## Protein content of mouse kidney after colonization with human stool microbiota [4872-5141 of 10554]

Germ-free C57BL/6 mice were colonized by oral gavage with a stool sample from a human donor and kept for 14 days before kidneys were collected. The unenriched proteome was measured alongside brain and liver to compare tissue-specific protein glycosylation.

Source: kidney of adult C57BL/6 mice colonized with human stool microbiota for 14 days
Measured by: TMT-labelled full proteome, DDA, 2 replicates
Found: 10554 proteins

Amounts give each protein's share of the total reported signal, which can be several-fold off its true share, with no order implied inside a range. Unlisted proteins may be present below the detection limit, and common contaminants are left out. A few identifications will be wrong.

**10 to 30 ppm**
Aamp (Angio-associated migratory protein) [J3QN89]; Abca9 (ATP-binding cassette sub-family A member 9) [Q8K449]; Abcd2 (ATP-binding cassette sub-family D member 2) [Q61285]; Acbd6 (Acyl-CoA-binding domain-containing protein 6) [Q9D061]; Adar (Double-stranded RNA-specific adenosine deaminase) [Q99MU3]; Adgrl2 (Adhesion G protein-coupled receptor L2) [Q8JZZ7]; Adi1 (Acireductone dioxygenase) [Q99JT9]; Adprh (ADP-ribosylhydrolase ARH1) [P54923]; Agap3 (Arf-GAP with GTPase, ANK repeat and PH domain-containing protein 3) [Q8VHH5]; Anapc7 (Anaphase-promoting complex subunit 7) [Q9WVM3]; Ankrd13a (Ankyrin repeat domain-containing protein 13A) [Q80UP5]; Ap3m2 (AP-3 complex subunit mu-2) [Q8R2R9]; Apbb2 (Amyloid beta precursor protein binding family B member 2) [Q9DBR4]; Arhgap44 (Rho GTPase-activating protein 44) [Q5SSM3]; Arih2 (E3 ubiquitin-protein ligase ARIH2) [Q9Z1K6]; Armh3 (Armadillo-like helical domain-containing protein 3) [Q6PD19]; Aspn (Asporin) [Q99MQ4]; Atad2b (ATPase family, AAA domain-containing 2B) [E9Q166]; Atg5 (Autophagy protein 5) [Q99J83]; Atp5mj (ATP synthase F(0) complex subunit j, mitochondrial) [P56379]; Bcar3 (Breast cancer anti-estrogen resistance protein 3 homolog) [Q9QZK2]; Bcas3 (BCAS3 microtubule associated cell migration factor) [Q8CCN5]; Begain (Brain-enriched guanylate kinase-associated protein) [Q68EF6]; C1qb (Complement C1q subcomponent subunit B) [P14106].
C8g (Complement component C8 gamma chain) [Q8VCG4]; Ca5a (Carbonic anhydrase 5A, mitochondrial) [P23589]; Cacna2d3 (Voltage-dependent calcium channel subunit alpha-2/delta-3) [Q9Z1L5]; Cacnb3 (Voltage-dependent L-type calcium channel subunit beta-3) [P54285]; Carnmt1 (Carnosine N-methyltransferase) [Q80UY1]; Castor2 (Cytosolic arginine sensor for mTORC1 subunit 2) [Q8CAB8]; Cbx5 (Chromobox protein homolog 5) [Q61686]; Cd38 (ADP-ribosyl cyclase/cyclic ADP-ribose hydrolase 1) [P56528]; Cd81 (CD81 antigen) [P35762]; Cdk5rap2 (CDK5 regulatory subunit-associated protein 2) [Q8K389]; Cdk7 (Cyclin-dependent kinase 7) [Q03147]; Cdkn1b (Cyclin-dependent kinase inhibitor 1B) [P46414]; Cel (Bile salt-activated lipase) [Q64285]; Cep135 (Centrosomal protein of 135 kDa) [Q6P5D4]; Cep76 (Centrosomal protein of 76 kDa) [Q0VEJ0]; Cetn2 (Centrin-2) [Q9R1K9]; Chchd2l (Coiled-coil-helix-coiled-coil-helix domain-containing 2-like) [B2RPU8]; Clp1 (Polyribonucleotide 5'-hydroxyl-kinase Clp1) [Q99LI9]; Cmip (C-Maf-inducing protein) [Q9D486]; Cpeb2 (Cytoplasmic polyadenylation element-binding protein 2) [Q812E0]; Cr1l (Complement component receptor 1-like protein) [Q64735]; Crebbp (Histone lysine acetyltransferase CREBBP) [P45481]; Ctdp1 (RNA polymerase II subunit A C-terminal domain phosphatase) [Q7TSG2]; Cxxc1 (CXXC-type zinc finger protein 1) [Q9CWW7].
Cyp4a14 (Cytochrome P450 4A14) [O35728]; Daglb (Diacylglycerol lipase-beta) [Q91WC9]; Dazap1 (DAZ-associated protein 1) [Q9JII5]; Dcaf11 (DDB1- and CUL4-associated factor 11) [Q91VU6]; Dcun1d1 (DCN1-like protein 1) [Q9QZ73]; Denr (Density-regulated protein) [Q9CQJ6]; Dgkb (Diacylglycerol kinase beta) [Q6NS52]; Dmac2l (ATP synthase subunit s, mitochondrial) [Q9CRA7]; Dmwd (Dystrophia myotonica WD repeat-containing protein) [Q08274]; Dnajb14 (DnaJ homolog subfamily B member 14) [Q149L6]; Dpp8 (Dipeptidyl peptidase 8) [Q80YA7]; Dtx3l (E3 ubiquitin-protein ligase DTX3L) [Q3UIR3]; Edc3 (Enhancer of mRNA-decapping protein 3) [Q8K2D3]; Elfn1 (Protein ELFN1) [Q8C8T7]; Elfn2 (Protein phosphatase 1 regulatory subunit 29) [Q68FM6]; Emc7 (Endoplasmic reticulum membrane protein complex subunit 7) [Q9EP72]; Eml6 (Echinoderm microtubule-associated protein-like 6) [Q5SQM0]; Enpp6 (Glycerophosphocholine cholinephosphodiesterase ENPP6) [Q8BGN3]; Ep400 (E1A-binding protein p400) [Q8CHI8]; Ergic2 (Endoplasmic reticulum-Golgi intermediate compartment protein 2) [Q9CR89]; Exd2 (Exonuclease 3'-5' domain-containing protein 2) [Q8VEG4]; Exog (Nuclease EXOG, mitochondrial) [Q8C163]; Exosc6 (Exosome complex component MTR3) [Q8BTW3]; F10 (Coagulation factor X) [O88947].
F9 (Coagulation factor IX) [P16294]; Fastkd5 (FAST kinase domain-containing protein 5, mitochondrial) [Q7TMV3]; Fbxw11 (F-box/WD repeat-containing protein 11) [Q5SRY7]; Fgfr1op2 (FGFR1 oncogene partner 2 homolog) [Q9CRA9]; Fmn1 (Formin-1) [Q05860]; Frmd8 (FERM domain-containing protein 8) [Q3UFK8]; Fut9 (4-galactosyl-N-acetylglucosaminide 3-alpha-L-fucosyltransferase 9) [O88819]; Gabpa (GA-binding protein alpha chain) [Q00422]; Gabrb3 (Gamma-aminobutyric acid receptor subunit beta-3) [P63080]; Gbp6 (Guanylate-binding protein 6) [A0A0G2JDV3]; Gch1 (GTP cyclohydrolase 1) [Q05915]; Gck (Hexokinase-4) [P52792]; Gdpd1 (Lysophospholipase D GDPD1) [Q9CRY7]; Gimap8 (GTPase IMAP family member 8) [Q75N62]; Glmn (Glomulin) [Q8BZM1]; Gna12 (Guanine nucleotide-binding protein subunit alpha-12) [P27600]; Golph3l (Golgi phosphoprotein 3-like) [Q8R088]; Gosr2 (Golgi SNAP receptor complex member 2) [O35166]; Gpatch8 (G patch domain-containing protein 8) [A2A6A1]; Grip1 (Glutamate receptor-interacting protein 1) [Q925T6]; Gtf2f1 (General transcription factor IIF subunit 1) [Q3THK3]; Gtf2f2 (General transcription factor IIF subunit 2) [Q8R0A0]; Gtf3c2 (General transcription factor 3C polypeptide 2) [Q8BL74]; Gtf3c4 (General transcription factor 3C polypeptide 4) [Q8BMQ2].
Heatr5a (HEAT repeat-containing protein 5A) [Q5PRF0]; Hgsnat (Heparan-alpha-glucosaminide N-acetyltransferase) [Q3UDW8]; Hnf1a (Hepatocyte nuclear factor 1-alpha) [P22361]; Hpgd (15-hydroxyprostaglandin dehydrogenase [NAD(+)]) [Q8VCC1]; Hsbp1 (Heat shock factor-binding protein 1) [Q9CQZ1]; Hspa13 (Heat shock 70 kDa protein 13) [Q8BM72]; Hspbp1 (Hsp70-binding protein 1) [Q99P31]; Idnk (Probable gluconokinase) [Q8R0J8]; Ifit1 (Antiviral innate immune response effector IFIT1) [Q64282]; Ints10 (Integrator complex subunit 10) [Q8K2A7]; Ints3 (Integrator complex subunit 3) [Q7TPD0]; Ints7 (Integrator complex subunit 7) [Q7TQK1]; Ints9 (Integrator complex subunit 9) [Q8K114]; Irgm2 (Immunity-related GTPase family M protein 2) [A0A140LIF8]; Isy1 (Pre-mRNA-splicing factor ISY1 homolog) [Q69ZQ2]; Jam3 (Junctional adhesion molecule C) [Q9D8B7]; Kctd16 (BTB/POZ domain-containing protein KCTD16) [Q5DTY9]; Keap1 (Kelch-like ECH-associated protein 1) [Q9Z2X8]; Khdrbs3 (KH domain-containing, RNA-binding, signal transduction-associated protein 3) [Q9R226]; Kiaa1549 (UPF0606 protein KIAA1549) [Q68FD9]; Klhl22 (Kelch-like protein 22) [Q99JN2]; Kmt2d (Histone-lysine N-methyltransferase 2D) [Q6PDK2]; Krit1 (Krev interaction trapped protein 1) [Q6S5J6]; Lamtor2 (Ragulator complex protein LAMTOR2) [Q9JHS3].
Ldhc (L-lactate dehydrogenase C chain) [P00342]; Leo1 (RNA polymerase-associated protein LEO1) [Q5XJE5]; Lgals8 (Galectin-8) [Q9JL15]; Lrch4 (Leucine-rich repeat and calponin homology domain-containing protein 4) [Q921G6]; Lrrc19 (Leucine-rich repeat-containing protein 19) [Q8BZT5]; Lrsam1 (E3 ubiquitin-protein ligase LRSAM1) [Q80ZI6]; Lsm14b (Protein LSM14 homolog B) [Q8CGC4]; Lsp1 (Lymphocyte-specific protein 1) [P19973]; Lsr (Lipolysis-stimulated lipoprotein receptor) [Q99KG5]; Ltf (Lactotransferrin) [P08071]; Lyrm7 (Complex III assembly factor LYRM7) [Q9DA03]; Maea (E3 ubiquitin-protein transferase MAEA) [Q4VC33]; Map3k15 (Mitogen-activated protein kinase kinase kinase 15) [A2AQW0]; Map9 (Microtubule-associated protein 9) [Q3TRR0]; Mark4 (MAP/microtubule affinity-regulating kinase 4) [Q8CIP4]; Max (Protein max) [P28574]; Mb21d2 (Nucleotidyltransferase MB21D2) [Q8C525]; Med1 (Mediator of RNA polymerase II transcription subunit 1) [Q925J9]; Mgat1 (Alpha-1,3-mannosyl-glycoprotein 2-beta-N-acetylglucosaminyltransferase) [P27808]; Misp (Mitotic interactor and substrate of PLK1) [Q9D279]; Mocs2 (Molybdopterin synthase catalytic subunit) [Q9Z223]; Morc2a (ATPase MORC2A) [Q69ZX6]; Morf4l1 (Mortality factor 4-like protein 1) [P60762]; Mpdu1 (Mannose-P-dolichol utilization defect 1 protein) [Q9R0Q9].
Mras (Ras-related protein M-Ras) [O08989]; Mrpl14 (Large ribosomal subunit protein uL14m) [Q9D1I6]; Mtcl1 (Microtubule cross-linking factor 1) [Q3UHU5]; Mtrfr (Mitochondrial translation release factor in rescue) [Q80VP5]; Mul1 (Mitochondrial ubiquitin ligase activator of NFKB 1) [Q8VCM5]; Naa10 (N-alpha-acetyltransferase 10) [Q9QY36]; Naalad2 (N-acetylated-alpha-linked acidic dipeptidase 2) [Q9CZR2]; Nck2 (Cytoplasmic protein NCK2) [O55033]; Ncoa1 (Nuclear receptor coactivator 1) [P70365]; Ndufaf3 (NADH dehydrogenase [ubiquinone] 1 alpha subcomplex assembly factor 3) [Q9JKL4]; Necab2 (N-terminal EF-hand calcium-binding protein 2) [Q91ZP9]; Nfib (Nuclear factor 1 B-type) [P97863]; Nfkb1 (Nuclear factor NF-kappa-B p105 subunit) [P25799]; Nfkb2 (Nuclear factor NF-kappa-B p100 subunit) [Q9WTK5]; Nhs (NHS actin-remodeling regulator) [B1AV60]; Nkrf (NF-kappa-B-repressing factor) [Q8BY02]; Nop14 (Nucleolar protein 14) [Q8R3N1]; Nos1ap (Carboxyl-terminal PDZ ligand of neuronal nitric oxide synthase protein) [Q9D3A8]; Npc1 (NPC intracellular cholesterol transporter 1) [O35604]; Nrbp2 (Nuclear receptor-binding protein 2) [Q91V36]; Nudt14 (Uridine diphosphate glucose pyrophosphatase NUDT14) [Q9D142]; Nudt3 (Diphosphoinositol polyphosphate phosphohydrolase 1) [Q9JI46]; Nup37 (Nucleoporin Nup37) [Q9CWU9]; Omg (Oligodendrocyte-myelin glycoprotein) [Q63912].
Osgep (tRNA N6-adenosine threonylcarbamoyltransferase) [Q8BWU5]; P10404 (MLV-related proviral Env polyprotein); Pam (Peptidyl-glycine alpha-amidating monooxygenase) [P97467]; Pcid2 (PCI domain-containing protein 2) [Q8BFV2]; Pdzd11 (PDZ domain-containing protein 11) [Q9CZG9]; Pdzd2 (PDZ domain-containing 2) [E9Q1M1]; Pex3 (Peroxisomal biogenesis factor 3) [Q9QXY9]; Pfdn5 (Prefoldin subunit 5) [Q9WU28]; Pggt1b (Geranylgeranyl transferase type-1 subunit beta) [Q8BUY9]; Phospho1 (Phosphoethanolamine/phosphocholine phosphatase) [Q8R2H9]; Pick1 (PRKCA-binding protein) [Q62083]; Pih1d1 (PIH1 domain-containing protein 1) [Q9CQJ2]; Pip5k1a (Phosphatidylinositol 4-phosphate 5-kinase type-1 alpha) [P70182]; Plod3 (Multifunctional procollagen lysine hydroxylase and glycosyltransferase LH3) [Q9R0E1]; Pomgnt1 (Protein O-linked-mannose beta-1,2-N-acetylglucosaminyltransferase 1) [Q91X88]; Pon3 (Serum paraoxonase/lactonase 3) [Q62087]; Ppfia4 (Liprin-alpha 4) [B8QI36]; Ppie (Peptidyl-prolyl cis-trans isomerase E) [Q9QZH3]; Ppp2r2d (Serine/threonine-protein phosphatase 2A 55 kDa regulatory subunit B delta isoform) [Q925E7]; Ppp2r5c (Serine/threonine-protein phosphatase 2A 56 kDa regulatory subunit gamma isoform) [Q60996]; Prcc (Papillary Renal Cell carcinoma (Translocation-associated)) [Q9EQC8]; Prex2 (Phosphatidylinositol 3,4,5-trisphosphate-dependent Rac exchanger 2 protein) [Q3LAC4]; Prkacb (cAMP-dependent protein kinase catalytic subunit beta) [P68181]; Prkg1 (cGMP-dependent protein kinase 1) [P0C605].
Psd (PH and SEC7 domain-containing protein 1) [Q5DTT2]; Psmb10 (Proteasome subunit beta type-10) [O35955]; Psph (Phosphoserine phosphatase) [Q99LS3]; Pten (Phosphatidylinositol 3,4,5-trisphosphate 3-phosphatase and dual-specificity protein phosphatase PTEN) [O08586]; Ptgds (Prostaglandin-H2 D-isomerase) [O09114]; Pum2 (Pumilio homolog 2) [Q80U58]; Q3UE31 (Uncharacterized protein KIAA0930 homolog); Qrsl1 (Glutamyl-tRNA(Gln) amidotransferase subunit A, mitochondrial) [Q9CZN8]; Rab8b (Ras-related protein Rab-8B) [P61028]; Rab9a (Ras-related protein Rab-9A) [Q9R0M6]; Rasgrp2 (RAS guanyl-releasing protein 2) [Q9QUG9]; Rbbp7 (Histone-binding protein RBBP7) [Q60973]; Rbm19 (Probable RNA-binding protein 19) [Q8R3C6]; Rfc2 (Replication factor C subunit 2) [Q9WUK4]; Rhbdf1 (Inactive rhomboid protein 1) [Q6PIX5]; Ric8a (Chaperone Ric-8A) [Q3TIR3]; Ric8b (Chaperone Ric-8B) [Q80XE1]; Rin3 (Ras and Rab interactor 3) [P59729]; Rnf113a2 (Ring finger protein 113A2) [Q14B01]; Sarm1 (NAD(+) hydrolase SARM1) [Q6PDS3]; Scfd2 (Sec1 family domain-containing protein 2) [Q8BTY8]; Sdk2 (Protein sidekick-2) [Q6V4S5]; Setdb1 (Histone-lysine N-methyltransferase SETDB1) [O88974]; Sh2d4a (SH2 domain-containing protein 4A) [Q9D7V1].
Sh3bp5 (SH3 domain-binding protein 5) [Q9Z131]; Slc12a9 (Solute carrier family 12 member 9) [Q99MR3]; Slc2a9 (Solute carrier family 2, facilitated glucose transporter member 9) [Q3T9X0]; Slc6a8 (Sodium- and chloride-dependent creatine transporter 1) [Q8VBW1]; Snrpd1 (Small nuclear ribonucleoprotein Sm D1) [P62315]; Snx13 (Sorting nexin-13) [Q6PHS6]; Snx30 (Sorting nexin-30) [Q8CE50]; Sos2 (Son of sevenless homolog 2) [Q02384]; Spats2 (Spermatogenesis-associated serine-rich protein 2) [Q8K1N4]; Spcs3 (Signal peptidase complex subunit 3) [Q6ZWQ7]; Spink1 (Serine protease inhibitor Kazal-type 1) [P09036]; Spred1 (Sprouty-related, EVH1 domain-containing protein 1) [Q924S8]; Sqstm1 (Sequestosome-1) [Q64337]; Stard7 (StAR-related lipid transfer protein 7, mitochondrial) [Q8R1R3]; Steap4 (Metalloreductase STEAP4) [Q923B6]; Stx16 (Syntaxin-16) [Q8BVI5]; Sun1 (SUN domain-containing protein 1) [Q9D666]; Sv2c (Synaptic vesicle glycoprotein 2C) [Q69ZS6]; Syn3 (Synapsin-3) [Q8JZP2]; Tab1 (TGF-beta-activated kinase 1 and MAP3K7-binding protein 1) [Q8CF89]; Tap2 (Antigen peptide transporter 2) [P36371]; Tax1bp3 (Tax1-binding protein 3) [Q9DBG9]; Tcf20 (Transcription factor 20) [Q9EPQ8]; Tdrkh (Tudor and KH domain-containing protein) [Q80VL1].
Tfr2 (Transferrin receptor protein 2) [Q9JKX3]; Th (Tyrosine 3-monooxygenase) [P24529]; Tmcc1 (Transmembrane and coiled-coil domains protein 1) [Q69ZZ6]; Tmed1 (Transmembrane emp24 domain-containing protein 1) [Q3V009]; Tmem176b (Transmembrane protein 176B) [Q9R1Q6]; Tmem41b (Transmembrane protein 41B) [Q8K1A5]; Tmem63b (Mechanosensitive cation channel TMEM63B) [Q3TWI9]; Tmem9 (Proton-transporting V-type ATPase complex assembly regulator TMEM9) [Q9CR23]; Tmppe (Transmembrane protein with metallophosphoesterase domain) [D3Z286]; Tomm40l (Mitochondrial import receptor subunit TOM40B) [Q9CZR3]; Trabd (TraB domain-containing protein) [Q99JY4]; Traf3 (TNF receptor-associated factor 3) [Q60803]; Trappc13 (Trafficking protein particle complex subunit 13) [Q3TIR1]; Trip6 (Thyroid receptor-interacting protein 6) [Q9Z1Y4]; Trir (Telomerase RNA component interacting RNase) [Q9D735]; Trpm3 (Transient receptor potential cation channel, subfamily M, member 3) [J9S314]; Ttc27 (Tetratricopeptide repeat protein 27) [Q8CD92]; Ttf2 (Transcription termination factor 2) [Q5NC05]; Tyw1 (S-adenosyl-L-methionine-dependent tRNA 4-demethylwyosine synthase TYW1) [Q8BJM7]; Ubac2 (Ubiquitin-associated domain-containing protein 2) [Q8R1K1]; Uprt (Uracil phosphoribosyltransferase homolog) [B1AVZ0]; Usp54 (Ubiquitin carboxyl-terminal hydrolase 54) [Q8BL06]; Utp15 (U3 small nucleolar RNA-associated protein 15 homolog) [Q8C7V3]; Virma (Protein virilizer homolog) [A2AIV2].
Vps13b (Intermembrane lipid transfer protein VPS13B) [Q80TY5]; Wdr72 (WD repeat-containing protein 72) [D3YYM4]; Zfand2b (AN1-type zinc finger protein 2B) [Q91X58]; Znf592 (Zinc finger protein 592) [Q8BHZ4]; Znf706 (Zinc finger protein 706) [Q9D115]; Zng1 (Zinc-regulated GTPase metalloprotein activator 1) [Q8VEH6].